Caenorhabditis elegans B0041.8, Plus3 domain-containing protein [Q95R19]

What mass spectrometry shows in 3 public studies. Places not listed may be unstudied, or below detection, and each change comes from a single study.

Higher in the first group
- ufd-3 mutant vs wild type [whole Caenorhabditis elegans worms]: 1.8x (n=3)
- day 5 vs day 1 of adulthood, wild type [whole adult C. elegans worms]: 3x (n=4)
- day 15 vs day 1 of adulthood, wild type [whole adult C. elegans worms]: 2.8x (n=4)
- adult day 12 vs adult day 2, both control RNAi [whole adult Caenorhabditis elegans worms fed E. coli HT115]: 1.6x (n=5)